# Mus musculus Znf445, Zinc finger protein 445

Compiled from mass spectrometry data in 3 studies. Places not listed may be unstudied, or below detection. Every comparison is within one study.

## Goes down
decellularized extracellular matrix of colon from mice | DSS colitis day 80 vs healthy | 5.3× (n=5)
mouse EPP2 pancreatic cancer cells with doxycycline-induced Cas9 | 50 nM rapamycin (40 h) vs DMSO in Ctu1 knockout cells | 2× (n=5)

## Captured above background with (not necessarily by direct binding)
streptavidin pull-downs after antibody-targeted ProtA-Turbo biotinylation in mouse embryonic stem cells | H3K9me3-targeted ProtA-Turbo vs IgG-targeted control, in Suv39h1/2 double knockout cells | quantified only in KO H3K9me3 (n=3)